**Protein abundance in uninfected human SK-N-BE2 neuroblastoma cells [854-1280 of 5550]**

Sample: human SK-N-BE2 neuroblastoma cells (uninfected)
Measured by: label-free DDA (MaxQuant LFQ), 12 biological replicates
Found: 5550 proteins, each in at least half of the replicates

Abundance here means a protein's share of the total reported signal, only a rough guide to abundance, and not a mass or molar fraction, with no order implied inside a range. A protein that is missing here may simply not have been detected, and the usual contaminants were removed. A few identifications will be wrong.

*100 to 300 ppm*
AASDHPPT [Q9NRN7]
ACAA2 [P42765]
ACAD9 [Q9H845]
ACADM [P11310]
ACAT2 [Q9BWD1]
ACTL6A [O96019]
ACTR2 [P61160]
ACTR3 [P61158]
ADD1 [P35611]
ADK [P55263]
ADSL [P30566]
ADSS2 [P30520]
AGK [Q53H12]
AGPS [O00116]
AIP [O00170]
AK3 [Q9UIJ7]
ALCAM [Q13740]
ALDH1B1 [P30837]
AMPD2 [Q01433]
ANP32B [Q92688]
ANP32E [Q9BTT0]
AP2M1 [Q96CW1]
AQR [O60306]
ARID1A [O14497]
ARID2 [Q68CP9]
ARL3 [P36405]
ARPC2 [O15144]
ARRB1 [P49407]
ASH2L [Q9UBL3]
ASS1 [P00966]
ATL3 [Q6DD88]
ATP13A1 [Q9HD20]
ATP5PD [O75947]
ATP5PF [P18859]
ATP6V1A [P38606]
ATP6V1B2 [P21281]
ATXN10 [Q9UBB4]
BAG6 [P46379]
BAZ1A [Q9NRL2]
BCAT1 [P54687]
BMS1 [Q14692]
BOLA2 [Q9H3K6]
BPNT1 [O95861]
BRD3 [Q15059]
BSG [P35613]
BTF3 [P20290]
CACNA2D1 [P54289]
CALD1 [Q05682]
CBX1 [P83916]
CCDC124 [Q96CT7]
CCDC86 [Q9H6F5]
CDC37 [Q16543]
CDC42 [P60953]
CDC73 [Q6P1J9]
CDK11B [P21127]
CDK6 [Q00534]
CELF1 [Q92879]
CEP44 [Q9C0F1]
CHCHD2/CHCHD2P9 [Q9Y6H1]
CHCHD3 [Q9NX63]
CHERP [Q8IWX8]
CHGA [P10645]
CIAPIN1 [Q6FI81]
CISD2 [Q8N5K1]
CLASP1 [Q7Z460]
CLINT1 [Q14677]
CLPP [Q16740]
CLTA [P09496]
CNOT1 [A5YKK6]
CNP [P09543]
CNPY2 [Q9Y2B0]
COLGALT1 [Q8NBJ5]
COPE [O14579]
COPS2 [P61201]
COX17 [Q14061]
CPNE1 [Q99829]
CPSF1 [Q10570]
CPSF3 [Q9UKF6]
CPSF7 [Q8N684]
CRKL [P46109]
CSNK2A1/CSNK2A3 [P68400]
CSNK2B [P67870]
CSTB [P04080]
CSTF2 [E7EWR4]
CTBP2 [P56545]
CTNNA1 [P35221]
CTNNB1 [P35222]
CTNND1 [O60716]
CYB5B [O43169]
CYC1 [P08574]
CYRIB [Q9NUQ9]
DBI [P07108]
DDC [P20711]
DDX10 [Q13206]
DDX19A [Q9NUU7]
DDX27 [Q96GQ7]
DDX47 [Q9H0S4]
DDX50 [Q9BQ39]
DHCR7 [Q9UBM7]
DHX30 [Q7L2E3]
DIABLO [Q9NR28]
DIAPH1 [O60610]
DNAJC8 [O75937]
DNMT3A [Q9Y6K1]
DPP3 [Q9NY33]
DPY30 [Q9C005]
DPYSL3 [Q14195]
DRG1 [Q9Y295]
DSTN [P60981]
DTYMK [P23919]
DYNC1I2 [Q13409]
EDC4 [Q6P2E9]
EIF2A [Q9BY44]
EIF2AK2 [P19525]
EIF3K [Q9UBQ5]
EIF4A2 [Q14240]
EIF4E [P06730]
EIF5 [P55010]
ELAC2 [Q9BQ52]
ELAVL3 [Q14576]
ELOB [Q15370]
ELOC [Q15369]
EMD [P50402]
ENPP2 [Q13822]
ENSA [O43768]
EPB41 [P11171]
EPB41L3 [Q9Y2J2]
ERLIN2 [O94905]
ERO1A [Q96HE7]
ERP44 [Q9BS26]
ESD [P10768]
ESYT1 [Q9BSJ8]
ETFB [P38117]
EWSR1 [Q01844]
FAU [P62861]
FLOT1 [O75955]
FTSJ3 [Q8IY81]
G3BP2 [Q9UN86]
GAR1 [Q9NY12]
GATAD2A [Q86YP4]
GATAD2B [Q8WXI9]
GATD3 [H7C2G3]
GDAP1 [Q8TB36]
GFM1 [Q96RP9]
GFPT1 [Q06210]
GLOD4 [Q9HC38]
GNA11 [P29992]
GNA13 [Q14344]
GNB2 [P62879]
GNL2 [Q13823]
GOT1 [P17174]
GPR50 [Q13585]
GPRIN1 [Q7Z2K8]
GRB2 [P62993]
GSTM3 [P21266]
GSTO1 [P78417]
GTF3C1 [Q12789]
GTF3C2 [Q8WUA4]
GTF3C4 [Q9UKN8]
H1-3 [P16402]
H2AC21 [Q8IUE6]
HACD3 [Q9P035]
HARS1 [P12081]
HDHD5 [Q9BXW7]
HK2 [P52789]
HMGB3 [O15347]
HMGCS1 [Q01581]
HMOX2 [P30519]
HNRNPLL [Q8WVV9]
HPDL [Q96IR7]
HPRT1 [P00492]
HSD17B12 [Q53GQ0]
HSP90AB4P [Q58FF6]
HSPA12A [O43301]
HSPA4L [O95757]
IDH1 [O75874]
IDH3A [P50213]
IDH3B [O43837]
IGF2R [P11717]
IK [Q13123]
ILVBL [A1L0T0]
IRF2BP2 [Q7Z5L9]
ITPA [Q9BY32]
KDM1A [O60341]
KIF1A [Q12756]
LANCL1 [O43813]
LARP7 [Q4G0J3]
LBR [Q14739]
LIG3 [P49916]
LIMA1 [Q9UHB6]
LSM2 [Q9Y333]
LTA4H [P09960]
LUC7L3 [O95232]
LYAR [Q9NX58]
MAB21L2 [Q9Y586]
MACROD1 [Q9BQ69]
MANF [P55145]
MAP2K2 [P36507]
MAP4K4 [O95819]
MAPT [P10636]
MARCKSL1 [P49006]
MAT2B [Q9NZL9]
MCAM [P43121]
MPST [P25325]
MRTO4 [Q9UKD2]
MTA1 [Q13330]
MTAP [Q13126]
MTCL3 [Q5TF21]
MTHFD1L [Q6UB35]
MTHFD2 [P13995]
MTPN [P58546]
MYL12B/MYL12A/MYL9 [O14950]
MYL6 [P60660]
MYO5A [Q9Y4I1]
NAE1 [Q13564]
NAMPT [P43490]
NARS1 [O43776]
NARS2 [Q96I59]
NCBP1 [Q09161]
NCKAP1 [Q9Y2A7]
NCOA7 [Q8NI08]
NDUFA6 [P56556]
NDUFA8 [P51970]
NDUFA9 [Q16795]
NDUFAB1 [O14561]
NDUFAF2 [Q8N183]
NDUFS2 [O75306]
NDUFS3 [O75489]
NDUFV1 [P49821]
NDUFV2 [P19404]
NIFK [Q9BYG3]
NMT1 [P30419]
NOC2L [Q9Y3T9]
NOC3L [Q8WTT2]
NOL11 [Q9H8H0]
NOL6 [Q9H6R4]
NOMO1 [Q15155]
NSUN2 [Q08J23]
NTPCR [Q9BSD7]
NUDT5 [Q9UKK9]
NUP107 [P57740]
NUP133 [Q8WUM0]
NUP160 [Q12769]
NUP214 [P35658]
NUP50 [Q9UKX7]
NXF1 [Q9UBU9]
OGT [O15294]
OPA1 [O60313]
PABPN1/BCL2L2 [Q86U42]
PBK [Q96KB5]
PBRM1 [Q86U86]
PCK2 [Q16822]
PDAP1 [Q13442]
PDCD4 [Q53EL6]
PDCD6IP [Q8WUM4]
PDHB [P11177]
PDS5B [Q9NTI5]
PFDN2 [Q9UHV9]
PFN2 [P35080]
PGAM5 [Q96HS1]
PGLS [O95336]
PHF6 [Q8IWS0]
PHYHIPL [Q96FC7]
PIN1 [Q13526]
PITPNB [P48739]
PLCG1 [P19174]
PLEC [Q15149]
PLIN2 [Q99541]
PLOD1 [Q02809]
PLRG1 [O43660]
PMPCA [Q10713]
POGZ [Q7Z3K3]
POLDIP3 [Q9BY77]
POLR1A [O95602]
PPAN [Q9NQ55]
PPAT [Q06203]
PPME1 [Q9Y570]
PPP1CA [P62136]
PPP2CB [P62714]
PPP2R2A [P63151]
PPP6R3 [Q5H9R7]
PRPF3 [O43395]
PRPF4 [O43172]
PRPF40A [O75400]
PRPS1 [P60891]
PRRC2A [P48634]
PRXL2A [Q9BRX8]
PSMA2 [P25787]
PSMB2 [P49721]
PSMB3 [P49720]
PSMB4 [P28070]
PSMB6 [P28072]
PSMB7 [Q99436]
PSMD12 [O00232]
PSMD14 [O00487]
PSMD4 [P55036]
PSMD7 [P51665]
PSMD8 [P48556]
PSME1 [Q06323]
PSPC1 [Q8WXF1]
PWP2 [Q15269]
QARS1 [P47897]
QDPR [P09417]
RAB14 [P61106]
RAB1B [Q9H0U4]
RAD21 [O60216]
RANBP3 [Q9H6Z4]
RAVER1 [Q8IY67]
RBM10 [P98175]
RBM15 [Q96T37]
RBM17 [Q96I25]
RCN2 [Q14257]
RDH11 [Q8TC12]
RECQL [P46063]
RFC2 [P35250]
RFC3 [P40938]
RFC4 [P35249]
RNH1 [P13489]
RPF2 [Q9H7B2]
RPL36A [P83881]
RPL37A [P61513]
RPL38 [P63173]
RPL7L1 [Q6DKI1]
RPRD2 [Q5VT52]
RPS28 [P62857]
RPS29 [P62273]
RRM1 [P23921]
RTN1 [Q16799]
SAFB2 [Q14151]
SAMM50 [Q9Y512]
SARM1 [Q6SZW1]
SCAMP3 [O14828]
SCRN1 [Q12765]
SEC31A [O94979]
SEC61A1 [P61619]
SEPTIN6 [Q14141]
SF3A2 [Q15428]
SFXN1 [Q9H9B4]
SGTA [O43765]
SH3GL1 [Q99961]
SKP1 [P63208]
SLC16A1 [P53985]
SLTM [Q9NWH9]
SMARCD1 [Q96GM5]
SMARCE1 [Q969G3]
SNRNP40 [Q96DI7]
SNRPE [P62304]
SNRPF [P62306]
SNW1 [Q13573]
SNX18 [Q96RF0]
SPAG9 [O60271]
SRI [P30626]
SRM [P19623]
SRP54 [P61011]
SRPRB [Q9Y5M8]
SRSF10 [O75494]
STAG2 [Q8N3U4]
STAU1 [O95793]
STXBP1 [P61764]
SUB1 [P53999]
SUCLG1 [P53597]
SUGT1 [Q9Y2Z0]
SUMO1 [P63165]
SUPT5H [O00267]
SUPT6H [Q7KZ85]
SURF4 [O15260]
SYMPK [Q92797]
SYNPO2 [Q9UMS6]
TAF15 [Q92804]
TBCD [Q9BTW9]
TBRG4 [Q969Z0]
TCEA1 [P23193]
TEX10 [Q9NXF1]
TFAM [Q00059]
THOC2 [Q8NI27]
THOP1 [P52888]
THY1 [P04216]
TIAL1 [Q01085]
TIMM9 [Q9Y5J7]
TMED10 [P49755]
TMEM33 [P57088]
TMOD1 [P28289]
TMSB4X [P62328]
TMX1 [Q9H3N1]
TOR1AIP1 [Q5JTV8]
TP53BP1 [Q12888]
TPD52 [P55327]
TPD52L2 [O43399]
TPP2 [P29144]
TPT1 [P13693]
TPX2 [Q9ULW0]
TRIM25 [Q14258]
TRMT10C [Q7L0Y3]
TRRAP [Q9Y4A5]
TSFM [P43897]
TSN [Q15631]
TSNAX [Q99598]
TSPO [P30536]
TUBB6 [Q9BUF5]
TXLNA [P40222]
UBA2 [Q9UBT2]
UBE2L3/UBE2L5 [P68036]
UBE2O [Q9C0C9]
UBQLN1 [Q9UMX0]
UCHL5 [Q9Y5K5]
UGDH [O60701]
UHRF1 [Q96T88]
USP9X [Q93008]
UTP14A [Q9BVJ6]
UTP15 [Q8TED0]
UTP18 [Q9Y5J1]
UTP4 [Q969X6]
VAPB [O95292]
VCL [P18206]
WARS1 [P23381]
WBP11 [Q9Y2W2]
WDR1 [O75083]
WDR75 [Q8IWA0]
WDR82 [Q6UXN9]
XAB2 [Q9HCS7]
XPO7 [Q9UIA9]
YTHDF2 [Q9Y5A9]
ZC3H11A [O75152]
ZC3H14 [Q6PJT7]
ZFR [Q96KR1]
ZNF326 [Q5BKZ1]
ZNF638 [Q14966]